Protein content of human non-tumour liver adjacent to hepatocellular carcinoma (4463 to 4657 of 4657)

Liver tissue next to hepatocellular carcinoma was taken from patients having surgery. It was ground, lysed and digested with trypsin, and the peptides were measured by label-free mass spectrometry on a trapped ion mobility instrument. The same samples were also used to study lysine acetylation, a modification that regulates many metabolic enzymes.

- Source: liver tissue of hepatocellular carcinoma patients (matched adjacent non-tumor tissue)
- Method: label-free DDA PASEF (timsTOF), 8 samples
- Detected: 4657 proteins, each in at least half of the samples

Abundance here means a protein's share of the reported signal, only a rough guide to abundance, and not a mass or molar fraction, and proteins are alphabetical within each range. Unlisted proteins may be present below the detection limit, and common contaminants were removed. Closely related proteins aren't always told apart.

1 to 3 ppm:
ABITRAM (Protein Abitram); ADPRH (ADP-ribosylhydrolase ARH1); AMFR (E3 ubiquitin-protein ligase AMFR); ANAPC7 (Anaphase-promoting complex subunit 7); ANKS1A (Ankyrin repeat and SAM domain-containing protein 1A); AP1S2 (AP-1 complex subunit sigma-2); APAF1 (Apoptotic protease-activating factor 1); APLP2 (Amyloid beta precursor like protein 2); APOBR (Apolipoprotein B receptor); ASRGL1 (Isoaspartyl peptidase/L-asparaginase); ATG16L1 (Autophagy-related protein 16-1); BSDC1 (BSD domain-containing protein 1); BYSL (Bystin); C12orf57 (Protein C10); CD84 (SLAM family member 5); CDV3 (Protein CDV3 homolog); CLN6 (Ceroid-lipofuscinosis neuronal protein 6); COG8 (Conserved oligomeric Golgi complex subunit 8); COL15A1 (Collagen alpha-1(XV) chain); CPTP (Ceramide-1-phosphate transfer protein); CRNKL1 (Crooked neck-like protein 1); CST3 (Cystatin-C); CWF19L1 (CWF19-like protein 1).
CXorf38 (Uncharacterized protein CXorf38); CYP2C18 (Cytochrome P450 2C18); DCK (Deoxycytidine kinase); DGKA (Diacylglycerol kinase alpha); DIPK2A (Divergent protein kinase domain 2A); DOCK10 (Dedicator of cytokinesis protein 10); F10 (Coagulation factor X); FASTKD2 (FAST kinase domain-containing protein 2, mitochondrial); FCN1 (Ficolin-1); FIBP (Acidic fibroblast growth factor intracellular-binding protein); FKBP7 (Peptidyl-prolyl cis-trans isomerase FKBP7); FMO1 (Flavin-containing monooxygenase 1); FXR2 (RNA-binding protein FXR2); GADD45GIP1 (Large ribosomal subunit protein mL64); GALC (Galactocerebrosidase); GATAD2B (Transcriptional repressor p66-beta); GBP7 (Guanylate-binding protein 7); GIT1 (ARF GTPase-activating protein GIT1); GTF3C4 (General transcription factor 3C polypeptide 4); HBQ1 (Hemoglobin subunit theta-1); HS2ST1 (Heparan sulfate 2-O-sulfotransferase 1); IGKV1-16 (Immunoglobulin kappa variable 1-16); IGKV1-8 (Immunoglobulin kappa variable 1-8).
IL6ST (Interleukin-6 receptor subunit beta); IMPA2 (Inositol monophosphatase 2); INPPL1 (Phosphatidylinositol 3,4,5-trisphosphate 5-phosphatase 2); INTS14 (Integrator complex subunit 14); IPO8 (Importin-8); LIMCH1 (LIM and calponin homology domains-containing protein 1); LRRC25 (Leucine-rich repeat-containing protein 25); MAD1L1 (Mitotic spindle assembly checkpoint protein MAD1); MAGI1 (Membrane-associated guanylate kinase, WW and PDZ domain-containing protein 1); MAN1A2 (Mannosyl-oligosaccharide 1,2-alpha-mannosidase IB); MANBA (Beta-mannosidase); MAPK8 (Mitogen-activated protein kinase 8); MCM2 (DNA replication licensing factor MCM2); MCM4 (DNA replication licensing factor MCM4); MCM7 (DNA replication licensing factor MCM7); MLX (Max-like protein X); MRPL40 (Large ribosomal subunit protein mL40); MTPAP (Poly(A) RNA polymerase, mitochondrial); NADK (NAD kinase); NCOA7 (Nuclear receptor coactivator 7); NF1 (Neurofibromin); NFKBIB (NF-kappa-B inhibitor beta); NGLY1 (Peptide-N(4)-(N-acetyl-beta-glucosaminyl)asparagine amidase).
NHEJ1 (Non-homologous end-joining factor 1); NOP9 (Nucleolar protein 9); NOS1AP (Carboxyl-terminal PDZ ligand of neuronal nitric oxide synthase protein); NXN (Nucleoredoxin); ORMDL2 (ORM1-like protein 2); OSGEPL1 (tRNA N6-adenosine threonylcarbamoyltransferase, mitochondrial); PAF1 (RNA polymerase II-associated factor 1 homolog); PANK1 (Pantothenate kinase 1); PDCD11 (Protein RRP5 homolog); PDE6D (Retinal rod rhodopsin-sensitive cGMP 3',5'-cyclic phosphodiesterase subunit delta); PDGFRB (Platelet-derived growth factor receptor beta); PEX10 (Peroxisome biogenesis factor 10); PEX12 (Peroxisome assembly protein 12); PHF3 (PHD finger protein 3); PM20D2 (Xaa-Arg dipeptidase); POMGNT1 (Protein O-linked-mannose beta-1,2-N-acetylglucosaminyltransferase 1); POP1 (Ribonucleases P/MRP protein subunit POP1); PPP2R5C (Serine/threonine-protein phosphatase 2A 56 kDa regulatory subunit gamma isoform); PPP3CB (Serine/threonine-protein phosphatase 2B catalytic subunit beta isoform); PRKCI (Protein kinase C iota type); PROC (Vitamin K-dependent protein C); PRORP (Mitochondrial ribonuclease P catalytic subunit); PSMG3 (Proteasome assembly chaperone 3).
PWP2 (Periodic tryptophan protein 2 homolog); RABL6 (Rab-like protein 6); RFC4 (Replication factor C subunit 4); RPRD2 (Regulation of nuclear pre-mRNA domain-containing protein 2); SAMD9 (Sterile alpha motif domain-containing protein 9); SEMA4G (Semaphorin-4G); SLC2A9 (Solute carrier family 2, facilitated glucose transporter member 9); SMARCA2 (SWI/SNF-related matrix-associated actin-dependent regulator of chromatin subfamily A member 2); SMN1 (Survival motor neuron protein); STK39 (STE20/SPS1-related proline-alanine-rich protein kinase); STX11 (Syntaxin-11); SUPT4H1 (Transcription elongation factor SPT4); SYNE3 (Nesprin-3); TBC1D4 (TBC1 domain family member 4); TFPI (Tissue factor pathway inhibitor); THG1L (Probable tRNA(His) guanylyltransferase); THUMPD3 (tRNA (guanine(6)-N(2))-methyltransferase THUMP3); TLR3 (Toll-like receptor 3); TP53I11 (Tumor protein p53-inducible protein 11); TRAM2 (Translocating chain-associated membrane protein 2); TRAPPC10 (Trafficking protein particle complex subunit 10); TRMT1L (tRNA (guanine(27)-N(2))-dimethyltransferase); TRPV2 (Transient receptor potential cation channel subfamily V member 2).
TTC39C (Tetratricopeptide repeat protein 39C); UBE2H (Ubiquitin-conjugating enzyme E2 H); UBE2Q1 (Ubiquitin-conjugating enzyme E2 Q1); UNC93A (Protein unc-93 homolog A); USP8 (Ubiquitin carboxyl-terminal hydrolase 8); UTP15 (U3 small nucleolar RNA-associated protein 15 homolog); VARS2 (Valine--tRNA ligase, mitochondrial); WARS2 (Tryptophan--tRNA ligase, mitochondrial); WDR36 (WD repeat-containing protein 36); WDR45 (WD repeat domain phosphoinositide-interacting protein 4); WTAP (Pre-mRNA-splicing regulator WTAP); XAB2 (Pre-mRNA-splicing factor SYF1); XPO5 (Exportin-5); ZRANB2 (Zinc finger Ran-binding domain-containing protein 2).

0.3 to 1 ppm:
ADNP (Activity-dependent neuroprotector homeobox protein); AGAP3 (Arf-GAP with GTPase, ANK repeat and PH domain-containing protein 3); APOBEC3F (DNA dC->dU-editing enzyme APOBEC-3F); APOBEC3G (DNA dC->dU-editing enzyme APOBEC-3G); ASH2L (Set1/Ash2 histone methyltransferase complex subunit ASH2); BORCS6 (BLOC-1-related complex subunit 6); CASP2 (Caspase-2); CCM2 (Cerebral cavernous malformations 2 protein); COG6 (Conserved oligomeric Golgi complex subunit 6); COIL (Coilin); CTR9 (RNA polymerase-associated protein CTR9 homolog); CWC27 (Spliceosome-associated protein CWC27 homolog); DENND1A (DENN domain-containing protein 1A); DOCK5 (Dedicator of cytokinesis protein 5); DOHH (Deoxyhypusine hydroxylase); DUS1L (tRNA-dihydrouridine(16/17) synthase [NAD(P)(+)]-like); EPHB4 (Ephrin type-B receptor 4); EPPK1 (Epiplakin); ETNK1 (Ethanolamine kinase 1); FURIN (Furin); GTPBP4 (GTP-binding protein 4); HSDL1 (Inactive hydroxysteroid dehydrogenase-like protein 1); IGF2BP3 (Insulin-like growth factor 2 mRNA-binding protein 3); KCTD3 (BTB/POZ domain-containing protein KCTD3); LMBRD2 (G-protein coupled receptor-associated protein LMBRD2); MANEA (Glycoprotein endo-alpha-1,2-mannosidase).
MCM5 (DNA replication licensing factor MCM5); MED23 (Mediator of RNA polymerase II transcription subunit 23); METTL15 (12S rRNA N(4)-cytidine methyltransferase METTL15); MFGE8 (Lactadherin); MRPL13 (Large ribosomal subunit protein uL13m); MTMR9 (Myotubularin-related protein 9); NFXL1 (NF-X1-type zinc finger protein NFXL1); NUP58 (Nucleoporin p58/p45); PDE3B (cGMP-inhibited 3',5'-cyclic phosphodiesterase 3B); PFKFB2 (6-phosphofructo-2-kinase/fructose-2,6-bisphosphatase 2); PGLYRP1 (Peptidoglycan recognition protein 1); PHAX (Phosphorylated adapter RNA export protein); PIK3C2A (Phosphatidylinositol 4-phosphate 3-kinase C2 domain-containing subunit alpha); PLD1 (Phospholipase D1); PLPP6 (Polyisoprenoid diphosphate/phosphate phosphohydrolase PLPP6); PRPF39 (Pre-mRNA-processing factor 39); RAVER1 (Ribonucleoprotein PTB-binding 1); RBM27 (RNA-binding protein 27); RFC5 (Replication factor C subunit 5); RTF1 (RNA polymerase-associated protein RTF1 homolog); SDHAF2 (Succinate dehydrogenase assembly factor 2, mitochondrial); SERPINE2 (Glia-derived nexin); SLC25A25 (Mitochondrial adenyl nucleotide antiporter SLC25A25); SLC38A7 (Sodium-coupled neutral amino acid transporter 7); SLC4A1AP (Kanadaptin); ST7 (Suppressor of tumorigenicity 7 protein).
STX16 (Syntaxin-16); STX2 (Syntaxin-2); SUGP2 (SURP and G-patch domain-containing protein 2); TAF10 (Transcription initiation factor TFIID subunit 10); TDRKH (Tudor and KH domain-containing protein); TRIM5 (Tripartite motif-containing protein 5); TRMT61A (tRNA (adenine(58)-N(1))-methyltransferase catalytic subunit TRMT61A); TTC39B (Tetratricopeptide repeat protein 39B); TUT7 (Terminal uridylyltransferase 7); UBAC2 (Ubiquitin-associated domain-containing protein 2); UCK1 (Uridine-cytidine kinase 1); VPS53 (Vacuolar protein sorting-associated protein 53 homolog); ZFYVE16 (Zinc finger FYVE domain-containing protein 16).

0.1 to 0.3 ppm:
FAP (Prolyl endopeptidase FAP).